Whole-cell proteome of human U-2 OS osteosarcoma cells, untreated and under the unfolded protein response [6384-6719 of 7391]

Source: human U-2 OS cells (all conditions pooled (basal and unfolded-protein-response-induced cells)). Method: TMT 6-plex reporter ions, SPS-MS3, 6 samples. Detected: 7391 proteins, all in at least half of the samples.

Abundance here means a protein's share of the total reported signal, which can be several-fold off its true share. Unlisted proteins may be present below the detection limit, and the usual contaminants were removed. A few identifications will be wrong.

  TBX3 (T-box transcription factor TBX3) [O15119] [7.7 ppm]
  MTF2 (Metal-response element-binding transcription factor 2) [Q9Y483] [7.7 ppm]
  WIPF1 (WAS/WASL-interacting protein family member 1) [O43516] [7.7 ppm]
  NFIX (Nuclear factor 1 X-type) [Q14938] [7.7 ppm]
  EDEM2 (ER degradation-enhancing alpha-mannosidase-like protein 2) [Q9BV94] [7.7 ppm]
  MLKL (Mixed lineage kinase domain-like protein) [Q8NB16] [7.7 ppm]
  EXT1 (Exostosin-1) [Q16394] [7.7 ppm]
  TERF1 (Telomeric repeat-binding factor 1) [P54274] [7.6 ppm]
  SIK2 (Serine/threonine-protein kinase SIK2) [Q9H0K1] [7.6 ppm]
  TAF1 (Transcription initiation factor TFIID subunit 1) [P21675] [7.6 ppm]
  ANKRD13A (Ankyrin repeat domain-containing protein 13A) [Q8IZ07] [7.6 ppm]
  PIK3CB (Phosphatidylinositol 4,5-bisphosphate 3-kinase catalytic subunit beta isoform) [P42338] [7.6 ppm]
  SLC25A40 (Mitochondrial glutathione transporter SLC25A40) [Q8TBP6] [7.6 ppm]
  FOXJ3 (Forkhead box protein J3) [Q9UPW0] [7.6 ppm]
  MTSS2 (Protein MTSS 2) [Q765P7] [7.5 ppm]
  GOLGA7 (Golgin subfamily A member 7) [Q7Z5G4] [7.5 ppm]
  RNF41 (E3 ubiquitin-protein ligase NRDP1) [Q9H4P4] [7.5 ppm]
  SUPT20H (Transcription factor SPT20 homolog) [Q8NEM7] [7.5 ppm]
  PCYOX1L (Prenylcysteine oxidase 1-like) [Q8NBM8] [7.5 ppm]
  MBD4 (Methyl-CpG-binding domain protein 4) [O95243] [7.5 ppm]
  RAB6A (Ras-related protein Rab-6A) [P20340] [7.5 ppm]
  RPUSD4 (Pseudouridylate synthase RPUSD4, mitochondrial) [Q96CM3] [7.5 ppm]
  CHST12 (Carbohydrate sulfotransferase 12) [Q9NRB3] [7.5 ppm]
  RPS6KA5 (Ribosomal protein S6 kinase alpha-5) [O75582] [7.5 ppm]
  SLC26A6 (Solute carrier family 26 member 6) [Q9BXS9] [7.5 ppm]
  GMFG (Glia maturation factor gamma) [O60234] [7.4 ppm]
  MAD2L1BP (MAD2L1-binding protein) [Q15013] [7.4 ppm]
  INIP (SOSS complex subunit C) [Q9NRY2] [7.4 ppm]
  ATAD2B (ATPase family AAA domain-containing protein 2B) [Q9ULI0] [7.4 ppm]
  SP140L (Nuclear body protein SP140-like protein) [Q9H930] [7.4 ppm]
  NPRL2 (GATOR1 complex protein NPRL2) [Q8WTW4] [7.4 ppm]
  LIN37 (Protein lin-37 homolog) [Q96GY3] [7.4 ppm]
  MTBP (Mdm2-binding protein) [Q96DY7] [7.4 ppm]
  DCAF15 (DDB1- and CUL4-associated factor 15) [Q66K64] [7.4 ppm]
  MCM8 (DNA helicase MCM8) [Q9UJA3] [7.4 ppm]
  RPGRIP1L (Protein fantom) [Q68CZ1] [7.4 ppm]
  PCNX1 (Pecanex-like protein 1) [Q96RV3] [7.3 ppm]
  MIEF1 (Mitochondrial dynamics protein MIEF1) [Q9NQG6] [7.3 ppm]
  S100A10 (Protein S100-A10) [P60903] [7.3 ppm]
  GDPGP1 (GDP-D-glucose phosphorylase 1) [Q6ZNW5] [7.3 ppm]
  HMGN1 (Non-histone chromosomal protein HMG-14) [P05114] [7.3 ppm]
  PLXNA3 (Plexin-A3) [P51805] [7.3 ppm]
  MMACHC (Cyanocobalamin reductase / alkylcobalamin dealkylase) [Q9Y4U1] [7.3 ppm]
  RUNDC1 (RUN domain-containing protein 1) [Q96C34] [7.3 ppm]
  LOXL1 (Lysyl oxidase homolog 1) [Q08397] [7.2 ppm]
  AP4E1 (AP-4 complex subunit epsilon-1) [Q9UPM8] [7.2 ppm]
  GSKIP (GSK3B-interacting protein) [Q9P0R6] [7.2 ppm]
  SPRED2 (Sprouty-related, EVH1 domain-containing protein 2) [Q7Z698] [7.2 ppm]
  MVB12B (Multivesicular body subunit 12B) [Q9H7P6] [7.2 ppm]
  SLC44A1 (Choline transporter-like protein 1) [Q8WWI5] [7.2 ppm]
  SLC20A2 (Sodium-dependent phosphate transporter 2) [Q08357] [7.2 ppm]
  LENG1 (Leukocyte receptor cluster member 1) [Q96BZ8] [7.2 ppm]
  ERICH1 (Glutamate-rich protein 1) [Q86X53] [7.2 ppm]
  DAAM1 (Disheveled-associated activator of morphogenesis 1) [Q9Y4D1] [7.2 ppm]
  SPICE1 (Spindle and centriole-associated protein 1) [Q8N0Z3] [7.2 ppm]
  SYNC (Syncoilin) [Q9H7C4] [7.2 ppm]
  IDS (Iduronate 2-sulfatase) [P22304] [7.2 ppm]
  RBMX2 (RNA-binding motif protein, X-linked 2) [Q9Y388] [7.2 ppm]
  TUSC3 (Dolichyl-diphosphooligosaccharide--protein glycosyltransferase subunit TUSC3) [Q13454] [7.2 ppm]
  KIAA1210 (Acrosomal protein KIAA1210) [Q9ULL0] [7.1 ppm]
  ZNF131 (Zinc finger protein 131) [P52739] [7.1 ppm]
  SLC25A51 (Mitochondrial nicotinamide adenine dinucleotide transporter SLC25A51) [Q9H1U9] [7.1 ppm]
  XAGE2 (X antigen family member 2) [Q96GT9] [7.1 ppm]
  PTPRA (Receptor-type tyrosine-protein phosphatase alpha) [P18433] [7.1 ppm]
  TSPAN14 (Tetraspanin-14) [Q8NG11] [7.1 ppm]
  CCDC77 (Coiled-coil domain-containing protein 77) [Q9BR77] [7.1 ppm]
  TSEN15 (tRNA-splicing endonuclease subunit Sen15) [Q8WW01] [7.1 ppm]
  TSTD2 (Thiosulfate sulfurtransferase/rhodanese-like domain-containing protein 2) [Q5T7W7] [7.1 ppm]
  FOXO3 (Forkhead box protein O3) [O43524] [7.1 ppm]
  NAT1 (Arylamine N-acetyltransferase 1) [P18440] [7.1 ppm]
  QSOX1 (Sulfhydryl oxidase 1) [O00391] [7 ppm]
  ZNF706 (Zinc finger protein 706) [Q9Y5V0] [7 ppm]
  MAFG (Transcription factor MafG) [O15525] [7 ppm]
  RANGRF (Ran guanine nucleotide release factor) [Q9HD47] [7 ppm]
  MED13L (Mediator of RNA polymerase II transcription subunit 13-like) [Q71F56] [7 ppm]
  ZFX (Zinc finger X-chromosomal protein) [P17010] [7 ppm]
  SELENOK (Selenoprotein K) [Q9Y6D0] [7 ppm]
  RAP1B (Ras-related protein Rap-1b) [P61224] [7 ppm]
  MAP3K7CL (MAP3K7 C-terminal-like protein) [P57077] [7 ppm]
  TTC39C (Tetratricopeptide repeat protein 39C) [Q8N584] [7 ppm]
  TRAM2 (Translocating chain-associated membrane protein 2) [Q15035] [6.9 ppm]
  RHBDF2 (Inactive rhomboid protein 2) [Q6PJF5] [6.9 ppm]
  SLC43A1 (Large neutral amino acids transporter small subunit 3) [O75387] [6.9 ppm]
  SLC2A4 (Solute carrier family 2, facilitated glucose transporter member 4) [P14672] [6.9 ppm]
  MTM1 (Myotubularin) [Q13496] [6.9 ppm]
  LPL (Lipoprotein lipase) [P06858] [6.9 ppm]
  TCEA2 (Transcription elongation factor A protein 2) [Q15560] [6.9 ppm]
  GAMT (Guanidinoacetate N-methyltransferase) [Q14353] [6.9 ppm]
  CEP128 (Centrosomal protein of 128 kDa) [Q6ZU80] [6.8 ppm]
  TUBD1 (Tubulin delta chain) [Q9UJT1] [6.8 ppm]
  TMEM68 (DGAT1/2-independent enzyme synthesizing storage lipids) [Q96MH6] [6.8 ppm]
  SINHCAF (SIN3-HDAC complex-associated factor) [Q9NP50] [6.8 ppm]
  FAM89B (Leucine repeat adapter protein 25) [Q8N5H3] [6.8 ppm]
  RERE (Arginine-glutamic acid dipeptide repeats protein) [Q9P2R6] [6.8 ppm]
  NECTIN1 (Nectin-1) [Q15223] [6.8 ppm]
  RFX7 (DNA-binding protein RFX7) [Q2KHR2] [6.8 ppm]
  SPIRE1 (Protein spire homolog 1) [Q08AE8] [6.8 ppm]
  SH3GL2 (Endophilin-A1) [Q99962] [6.8 ppm]
  BORCS6 (BLOC-1-related complex subunit 6) [Q96GS4] [6.8 ppm]
  CREG1 (Protein CREG1) [O75629] [6.8 ppm]
  MTIF3 (Translation initiation factor IF-3, mitochondrial) [Q9H2K0] [6.8 ppm]
  ABCD1 (ATP-binding cassette sub-family D member 1) [P33897] [6.8 ppm]
  INPP5J (Phosphatidylinositol 4,5-bisphosphate 5-phosphatase A) [Q15735] [6.7 ppm]
  CCNY (Cyclin-Y) [Q8ND76] [6.7 ppm]
  PPFIA3 (Liprin-alpha-3) [O75145] [6.7 ppm]
  GYG2 (Glycogenin-2) [O15488] [6.7 ppm]
  DTWD1 (tRNA-uridine aminocarboxypropyltransferase 1) [Q8N5C7] [6.7 ppm]
  SZT2 (KICSTOR complex protein SZT2) [Q5T011] [6.7 ppm]
  PHAF1 (Phagosome assembly factor 1) [Q9BSU1] [6.7 ppm]
  TCHP (Trichoplein keratin filament-binding protein) [Q9BT92] [6.7 ppm]
  FBXL17 (F-box/LRR-repeat protein 17) [Q9UF56] [6.7 ppm]
  KLHDC2 (Kelch domain-containing protein 2) [Q9Y2U9] [6.7 ppm]
  DNMT3B (DNA (cytosine-5)-methyltransferase 3B) [Q9UBC3] [6.7 ppm]
  NUFIP1 (FMR1-interacting protein NUFIP1) [Q9UHK0] [6.6 ppm]
  CTC1 (CST complex subunit CTC1) [Q2NKJ3] [6.6 ppm]
  RHBDD1 (Rhomboid-related protein 4) [Q8TEB9] [6.6 ppm]
  UBE3B (Ubiquitin-protein ligase E3B) [Q7Z3V4] [6.6 ppm]
  PRKD3 (Serine/threonine-protein kinase D3) [O94806] [6.6 ppm]
  ABCD4 (Lysosomal cobalamin transporter ABCD4) [O14678] [6.6 ppm]
  DEF8 (Differentially expressed in FDCP 8 homolog) [Q6ZN54] [6.6 ppm]
  BRAF (Serine/threonine-protein kinase B-raf) [P15056] [6.6 ppm]
  LRFN1 (Leucine-rich repeat and fibronectin type III domain-containing protein 1) [Q9P244] [6.6 ppm]
  WDSUB1 (WD repeat, SAM and U-box domain-containing protein 1) [Q8N9V3] [6.6 ppm]
  SSNA1 (Microtubule nucleation factor SSNA1) [O43805] [6.6 ppm]
  SEMA7A (Semaphorin-7A) [O75326] [6.6 ppm]
  ITM2C (Integral membrane protein 2C) [Q9NQX7] [6.5 ppm]
  TOPORS (E3 ubiquitin-protein ligase Topors) [Q9NS56] [6.5 ppm]
  COQ8A (Atypical kinase COQ8A, mitochondrial) [Q8NI60] [6.5 ppm]
  VPS13D (Intermembrane lipid transfer protein VPS13D) [Q5THJ4] [6.5 ppm]
  CCBE1 (Collagen and calcium-binding EGF domain-containing protein 1) [Q6UXH8] [6.5 ppm]
  PLAT (Tissue-type plasminogen activator) [P00750] [6.5 ppm]
  SNCG (Gamma-synuclein) [O76070] [6.5 ppm]
  MAPK6 (Mitogen-activated protein kinase 6) [Q16659] [6.5 ppm]
  CMIP (C-Maf-inducing protein) [Q8IY22] [6.4 ppm]
  NR2F6 (Nuclear receptor subfamily 2 group F member 6) [P10588] [6.4 ppm]
  SLC30A5 (Proton-coupled zinc antiporter SLC30A5) [Q8TAD4] [6.4 ppm]
  FERRY3 (Ferry endosomal RAB5 effector complex subunit 3) [Q9NQ89] [6.4 ppm]
  CYTH1 (Cytohesin-1) [Q15438] [6.3 ppm]
  PEX10 (Peroxisome biogenesis factor 10) [O60683] [6.3 ppm]
  DMXL2 (DmX-like protein 2) [Q8TDJ6] [6.3 ppm]
  MTARC1 (Mitochondrial amidoxime-reducing component 1) [Q5VT66] [6.3 ppm]
  ARMC5 (Armadillo repeat-containing protein 5) [Q96C12] [6.3 ppm]
  AP5S1 (AP-5 complex subunit sigma-1) [Q9NUS5] [6.3 ppm]
  CMTR2 (Cap-specific mRNA (nucleoside-2'-O-)-methyltransferase 2) [Q8IYT2] [6.2 ppm]
  COMMD7 (COMM domain-containing protein 7) [Q86VX2] [6.2 ppm]
  CSDC2 (Cold shock domain-containing protein C2) [Q9Y534] [6.2 ppm]
  MAGED4 (Melanoma-associated antigen D4) [Q96JG8] [6.2 ppm]
  LIMK1 (LIM domain kinase 1) [P53667] [6.1 ppm]
  MTFMT (Methionyl-tRNA formyltransferase, mitochondrial) [Q96DP5] [6.1 ppm]
  ZMIZ2 (Zinc finger MIZ domain-containing protein 2) [Q8NF64] [6.1 ppm]
  NSUN3 (tRNA (cytosine(34)-C(5))-methyltransferase, mitochondrial) [Q9H649] [6.1 ppm]
  SESN2 (Sestrin-2) [P58004] [6.1 ppm]
  TRAPPC1 (Trafficking protein particle complex subunit 1) [Q9Y5R8] [6.1 ppm]
  ZC3H12A (Endoribonuclease ZC3H12A) [Q5D1E8] [6.1 ppm]
  FCHSD2 (F-BAR and double SH3 domains protein 2) [O94868] [6.1 ppm]
  ENTPD4 (Ectonucleoside triphosphate diphosphohydrolase 4) [Q9Y227] [6.1 ppm]
  CLIC2 (Chloride intracellular channel protein 2) [O15247] [6.1 ppm]
  TOR3A (Torsin-3A) [Q9H497] [6 ppm]
  TMCO6 (Transmembrane and coiled-coil domain-containing protein 6) [Q96DC7] [6 ppm]
  MANEAL (Glycoprotein endo-alpha-1,2-mannosidase-like protein) [Q5VSG8] [6 ppm]
  KANK1 (KN motif and ankyrin repeat domain-containing protein 1) [Q14678] [6 ppm]
  CDO1 (Cysteine dioxygenase type 1) [Q16878] [6 ppm]
  ARHGAP23 (Rho GTPase-activating protein 23) [Q9P227] [6 ppm]
  GKAP1 (G kinase-anchoring protein 1) [Q5VSY0] [6 ppm]
  GPBP1L1 (Vasculin-like protein 1) [Q9HC44] [6 ppm]
  TSPAN3 (Tetraspanin-3) [O60637] [6 ppm]
  MLYCD (Malonyl-CoA decarboxylase, mitochondrial) [O95822] [6 ppm]
  PLCE1 (1-phosphatidylinositol 4,5-bisphosphate phosphodiesterase epsilon-1) [Q9P212] [5.9 ppm]
  PTPRE (Receptor-type tyrosine-protein phosphatase epsilon) [P23469] [5.9 ppm]
  OGG1 (N-glycosylase/DNA lyase) [O15527] [5.9 ppm]
  ADGRL2 (Adhesion G protein-coupled receptor L2) [O95490] [5.9 ppm]
  CAMKMT (Calmodulin-lysine N-methyltransferase) [Q7Z624] [5.9 ppm]
  PWWP2A (PWWP domain-containing protein 2A) [Q96N64] [5.9 ppm]
  MUL1 (Mitochondrial ubiquitin ligase activator of NFKB 1) [Q969V5] [5.8 ppm]
  RPS6KA2 (Ribosomal protein S6 kinase alpha-2) [Q15349] [5.8 ppm]
  GDE1 (Glycerophosphodiester phosphodiesterase 1) [Q9NZC3] [5.8 ppm]
  RARA (Retinoic acid receptor alpha) [P10276] [5.8 ppm]
  RUSC1 (AP-4 complex accessory subunit RUSC1) [Q9BVN2] [5.8 ppm]
  RNPC3 (RNA-binding region-containing protein 3) [Q96LT9] [5.8 ppm]
  ENTPD5 (Nucleoside diphosphate phosphatase ENTPD5) [O75356] [5.8 ppm]
  CCND2 (G1/S-specific cyclin-D2) [P30279] [5.8 ppm]
  LRRC45 (Leucine-rich repeat-containing protein 45) [Q96CN5] [5.8 ppm]
  SETD1B (Histone-lysine N-methyltransferase SETD1B) [Q9UPS6] [5.8 ppm]
  ZSCAN26 (Zinc finger and SCAN domain-containing protein 26) [Q16670] [5.8 ppm]
  ULK3 (Serine/threonine-protein kinase ULK3) [Q6PHR2] [5.7 ppm]
  FRMD4A (FERM domain-containing protein 4A) [Q9P2Q2] [5.7 ppm]
  NAALAD2 (N-acetylated-alpha-linked acidic dipeptidase 2) [Q9Y3Q0] [5.7 ppm]
  ATP5MG (ATP synthase F(0) complex subunit g, mitochondrial) [O75964] [5.7 ppm]
  ZFYVE9 (Zinc finger FYVE domain-containing protein 9) [O95405] [5.7 ppm]
  PSTPIP2 (Proline-serine-threonine phosphatase-interacting protein 2) [Q9H939] [5.7 ppm]
  NAPB (Beta-soluble NSF attachment protein) [Q9H115] [5.7 ppm]
  INPP5A (Inositol polyphosphate-5-phosphatase A) [Q14642] [5.7 ppm]
  SLCO2A1 (Solute carrier organic anion transporter family member 2A1) [Q92959] [5.7 ppm]
  C9orf40 (Uncharacterized protein C9orf40) [Q8IXQ3] [5.7 ppm]
  PSMC3IP (Homologous-pairing protein 2 homolog) [Q9P2W1] [5.7 ppm]
  OSBPL7 (Oxysterol-binding protein-related protein 7) [Q9BZF2] [5.7 ppm]
  ZNF579 (Zinc finger protein 579) [Q8NAF0] [5.6 ppm]
  RAPGEF2 (Rap guanine nucleotide exchange factor 2) [Q9Y4G8] [5.6 ppm]
  RNF11 (RING finger protein 11) [Q9Y3C5] [5.6 ppm]
  NAA16 (N-alpha-acetyltransferase 16, NatA auxiliary subunit) [Q6N069] [5.6 ppm]
  CORO2B (Coronin-2B) [Q9UQ03] [5.6 ppm]
  ZFP36L2 (mRNA decay activator protein ZFP36L2) [P47974] [5.6 ppm]
  B3GALNT2 (UDP-GalNAc:beta-1,3-N-acetylgalactosaminyltransferase 2) [Q8NCR0] [5.6 ppm]
  ZBTB1 (Zinc finger and BTB domain-containing protein 1) [Q9Y2K1] [5.6 ppm]
  PHETA1 (Sesquipedalian-1) [Q8N4B1] [5.6 ppm]
  ZNF511 (Zinc finger protein 511) [Q8NB15] [5.6 ppm]
  AFAP1L1 (Actin filament-associated protein 1-like 1) [Q8TED9] [5.6 ppm]
  MAP7 (Ensconsin) [Q14244] [5.6 ppm]
  MLLT10 (Protein AF-10) [P55197] [5.5 ppm]
  LDB1 (LIM domain-binding protein 1) [Q86U70] [5.5 ppm]
  OTULINL (Inactive ubiquitin thioesterase OTULINL) [Q9NUU6] [5.5 ppm]
  KLC3 (Kinesin light chain 3) [Q6P597] [5.5 ppm]
  YDJC (Carbohydrate deacetylase) [A8MPS7] [5.5 ppm]
  GLI1 (Zinc finger protein GLI1) [P08151] [5.5 ppm]
  CLCN6 (H(+)/Cl(-) exchange transporter 6) [P51797] [5.5 ppm]
  ODC1 (Ornithine decarboxylase) [P11926] [5.5 ppm]
  RCAN1 (Calcipressin-1) [P53805] [5.5 ppm]
  FBLN1 (Fibulin-1) [P23142] [5.5 ppm]
  TBC1D7 (TBC1 domain family member 7) [Q9P0N9] [5.4 ppm]
  CAVIN2 (Caveolae-associated protein 2) [O95810] [5.4 ppm]
  ACTR6 (Actin-related protein 6) [Q9GZN1] [5.4 ppm]
  TMLHE (Trimethyllysine dioxygenase, mitochondrial) [Q9NVH6] [5.4 ppm]
  TMEM33 (Transmembrane protein 33) [P57088] [5.4 ppm]
  GPAT4 (Glycerol-3-phosphate acyltransferase 4) [Q86UL3] [5.4 ppm]
  HROB (Homologous recombination OB-fold protein) [Q8N3J3] [5.4 ppm]
  SLC30A9 (Proton-coupled zinc antiporter SLC30A9, mitochondrial) [Q6PML9] [5.4 ppm]
  POMGNT1 (Protein O-linked-mannose beta-1,2-N-acetylglucosaminyltransferase 1) [Q8WZA1] [5.4 ppm]
  SESN3 (Sestrin-3) [P58005] [5.4 ppm]
  RAD51B (DNA repair protein RAD51 homolog 2) [O15315] [5.4 ppm]
  HINT3 (Adenosine 5'-monophosphoramidase HINT3) [Q9NQE9] [5.4 ppm]
  PTPRD (Receptor-type tyrosine-protein phosphatase delta) [P23468] [5.4 ppm]
  CSNK1G2 (Casein kinase I isoform gamma-2) [P78368] [5.4 ppm]
  N4BP2L2 (NEDD4-binding protein 2-like 2) [Q92802] [5.3 ppm]
  SYVN1 (E3 ubiquitin-protein ligase synoviolin) [Q86TM6] [5.3 ppm]
  TPRKB (EKC/KEOPS complex subunit TPRKB) [Q9Y3C4] [5.3 ppm]
  LRRC15 (Leucine-rich repeat-containing protein 15) [Q8TF66] [5.3 ppm]
  SPIN4 (Spindlin-4) [Q56A73] [5.3 ppm]
  IFT52 (Intraflagellar transport protein 52 homolog) [Q9Y366] [5.3 ppm]
  SETD5 (Histone-lysine N-methyltransferase SETD5) [Q9C0A6] [5.2 ppm]
  DMTN (Dematin) [Q08495] [5.2 ppm]
  BMP2K (BMP-2-inducible protein kinase) [Q9NSY1] [5.2 ppm]
  POLR3GL (DNA-directed RNA polymerase III subunit RPC7-like) [Q9BT43] [5.2 ppm]
  DEPDC7 (DEP domain-containing protein 7) [Q96QD5] [5.2 ppm]
  FCSK (L-fucose kinase) [Q8N0W3] [5.2 ppm]
  CARMIL2 (Capping protein, Arp2/3 and myosin-I linker protein 2) [Q6F5E8] [5.2 ppm]
  CRY1 (Cryptochrome-1) [Q16526] [5.2 ppm]
  C2CD3 (C2 domain-containing protein 3) [Q4AC94] [5.2 ppm]
  NAB1 (NGFI-A-binding protein 1) [Q13506] [5.2 ppm]
  SERINC1 (Serine incorporator 1) [Q9NRX5] [5.1 ppm]
  DALRD3 (DALR anticodon-binding domain-containing protein 3) [Q5D0E6] [5.1 ppm]
  EGR1 (Early growth response protein 1) [P18146] [5.1 ppm]
  TMEM160 (Transmembrane protein 160) [Q9NX00] [5.1 ppm]
  ADGRG1 (Adhesion G-protein coupled receptor G1) [Q9Y653] [5.1 ppm]
  AP3M2 (AP-3 complex subunit mu-2) [P53677] [5.1 ppm]
  GALNT10 (Polypeptide N-acetylgalactosaminyltransferase 10) [Q86SR1] [5.1 ppm]
  FZR1 (Fizzy-related protein homolog) [Q9UM11] [5.1 ppm]
  MED19 (Mediator of RNA polymerase II transcription subunit 19) [A0JLT2] [5.1 ppm]
  MARCHF6 (E3 ubiquitin-protein ligase MARCHF6) [O60337] [5.1 ppm]
  AGA (N(4)-(beta-N-acetylglucosaminyl)-L-asparaginase) [P20933] [5.1 ppm]
  WDR83 (WD repeat domain-containing protein 83) [Q9BRX9] [5.1 ppm]
  MZT2B (Mitotic-spindle organizing protein 2B) [Q6NZ67] [5.1 ppm]
  ZNF407 (Zinc finger protein 407) [Q9C0G0] [5.1 ppm]
  SPHK2 (Sphingosine kinase 2) [Q9NRA0] [5.1 ppm]
  GDPD5 (Glycerophosphodiester phosphodiesterase domain-containing protein 5) [Q8WTR4] [5.1 ppm]
  ANKRD1 (Ankyrin repeat domain-containing protein 1) [Q15327] [5.1 ppm]
  EVL (Ena/VASP-like protein) [Q9UI08] [5 ppm]
  CSNK1G3 (Casein kinase I isoform gamma-3) [Q9Y6M4] [5 ppm]
  HMGXB3 (HMG domain-containing protein 3) [Q12766] [5 ppm]
  GZF1 (GDNF-inducible zinc finger protein 1) [Q9H116] [5 ppm]
  MROH1 (Maestro heat-like repeat-containing protein family member 1) [Q8NDA8] [5 ppm]
  ATP13A2 (Polyamine-transporting ATPase 13A2) [Q9NQ11] [5 ppm]
  ZNF410 (Zinc finger protein 410) [Q86VK4] [5 ppm]
  PIEZO1 (Piezo-type mechanosensitive ion channel component 1) [Q92508] [5 ppm]
  PHLPP1 (PH domain leucine-rich repeat-containing protein phosphatase 1) [O60346] [5 ppm]
  RCE1 (CAAX prenyl protease 2) [Q9Y256] [5 ppm]
  FAM118A (Protein FAM118A) [Q9NWS6] [4.9 ppm]
  ANKH (Mineralization regulator ANKH) [Q9HCJ1] [4.9 ppm]
  ATAD3B (ATPase family AAA domain-containing protein 3B) [Q5T9A4] [4.9 ppm]
  TRIM37 (E3 ubiquitin-protein ligase TRIM37) [O94972] [4.9 ppm]
  ASH1L (Histone-lysine N-methyltransferase ASH1L) [Q9NR48] [4.9 ppm]
  ASDURF (ASNSD1 upstream open reading frame protein) [L0R819] [4.9 ppm]
  PPFIBP2 (Liprin-beta-2) [Q8ND30] [4.9 ppm]
  ARHGAP11A (Rho GTPase-activating protein 11A) [Q6P4F7] [4.9 ppm]
  WWOX (WW domain-containing oxidoreductase) [Q9NZC7] [4.9 ppm]
  AGTRAP (Type-1 angiotensin II receptor-associated protein) [Q6RW13] [4.9 ppm]
  VDR (Vitamin D3 receptor) [P11473] [4.9 ppm]
  MMP2 (72 kDa type IV collagenase) [P08253] [4.9 ppm]
  CHD6 (Chromodomain-helicase-DNA-binding protein 6) [Q8TD26] [4.8 ppm]
  MED28 (Mediator of RNA polymerase II transcription subunit 28) [Q9H204] [4.8 ppm]
  SLC25A25 (Mitochondrial adenyl nucleotide antiporter SLC25A25) [Q6KCM7] [4.8 ppm]
  MMP9 (Matrix metalloproteinase-9) [P14780] [4.8 ppm]
  UTY (Histone demethylase UTY) [O14607] [4.8 ppm]
  P4HTM (Transmembrane prolyl 4-hydroxylase) [Q9NXG6] [4.8 ppm]
  FRS2 (Fibroblast growth factor receptor substrate 2) [Q8WU20] [4.8 ppm]
  TNFAIP8 (Tumor necrosis factor alpha-induced protein 8) [O95379] [4.8 ppm]
  TAPT1 (Transmembrane anterior posterior transformation protein 1 homolog) [Q6NXT6] [4.8 ppm]
  ITGB1BP1 (Integrin beta-1-binding protein 1) [O14713] [4.7 ppm]
  SLC38A7 (Sodium-coupled neutral amino acid transporter 7) [Q9NVC3] [4.7 ppm]
  VPS39 (Vam6/Vps39-like protein) [Q96JC1] [4.7 ppm]
  NFKBIE (NF-kappa-B inhibitor epsilon) [O00221] [4.7 ppm]
  TOMM40L (Mitochondrial import receptor subunit TOM40B) [Q969M1] [4.7 ppm]
  FGFR1OP2 (FGFR1 oncogene partner 2) [Q9NVK5] [4.7 ppm]
  SMAD1 (Mothers against decapentaplegic homolog 1) [Q15797] [4.7 ppm]
  SMPDL3B (Acid sphingomyelinase-like phosphodiesterase 3b) [Q92485] [4.7 ppm]
  KRAS (GTPase KRas) [P01116] [4.7 ppm]
  MAP2K7 (Dual specificity mitogen-activated protein kinase kinase 7) [O14733] [4.7 ppm]
  TBKBP1 (TANK-binding kinase 1-binding protein 1) [A7MCY6] [4.7 ppm]
  LTBP1 (Latent-transforming growth factor beta-binding protein 1) [Q14766] [4.7 ppm]
  BLOC1S2 (Biogenesis of lysosome-related organelles complex 1 subunit 2) [Q6QNY1] [4.7 ppm]
  NME2P1 (Putative nucleoside diphosphate kinase) [O60361] [4.7 ppm]
  TMEM70 (Transmembrane protein 70, mitochondrial) [Q9BUB7] [4.7 ppm]
  IGF1R (Insulin-like growth factor 1 receptor) [P08069] [4.6 ppm]
  SLC35F2 (Solute carrier family 35 member F2) [Q8IXU6] [4.6 ppm]
  ASNSD1 (Asparagine synthetase domain-containing protein 1) [Q9NWL6] [4.6 ppm]
  XRCC3 (DNA repair protein XRCC3) [O43542] [4.6 ppm]
  IBTK (Inhibitor of Bruton tyrosine kinase) [Q9P2D0] [4.6 ppm]
  DIPK1A (Divergent protein kinase domain 1A) [Q5T7M9] [4.6 ppm]
  SSH1 (Protein phosphatase Slingshot homolog 1) [Q8WYL5] [4.6 ppm]
  NHSL2 (NHS-like protein 2) [Q5HYW2] [4.6 ppm]
  RASAL1 (RasGAP-activating-like protein 1) [O95294] [4.6 ppm]
  SFXN5 (Sideroflexin-5) [Q8TD22] [4.6 ppm]
  TTC7A (Tetratricopeptide repeat protein 7A) [Q9ULT0] [4.6 ppm]
  ZBTB9 (Zinc finger and BTB domain-containing protein 9) [Q96C00] [4.6 ppm]
  TECPR1 (Tectonin beta-propeller repeat-containing protein 1) [Q7Z6L1] [4.6 ppm]
  OGFRL1 (Opioid growth factor receptor-like protein 1) [Q5TC84] [4.6 ppm]
  CLN6 (Ceroid-lipofuscinosis neuronal protein 6) [Q9NWW5] [4.5 ppm]
  SUV39H2 (Histone-lysine N-methyltransferase SUV39H2) [Q9H5I1] [4.5 ppm]
  ARFGEF3 (Brefeldin A-inhibited guanine nucleotide-exchange protein 3) [Q5TH69] [4.5 ppm]
  SNAPC4 (snRNA-activating protein complex subunit 4) [Q5SXM2] [4.5 ppm]
  INO80E (INO80 complex subunit E) [Q8NBZ0] [4.5 ppm]
  PRICKLE3 (Prickle planar cell polarity protein 3) [O43900] [4.5 ppm]
  NFASC (Neurofascin) [O94856] [4.5 ppm]
  AGGF1 (Angiogenic factor with G patch and FHA domains 1) [Q8N302] [4.5 ppm]
  CLCN3 (H(+)/Cl(-) exchange transporter 3) [P51790] [4.5 ppm]
  CDH13 (Cadherin-13) [P55290] [4.5 ppm]
  VANGL2 (Vang-like protein 2) [Q9ULK5] [4.5 ppm]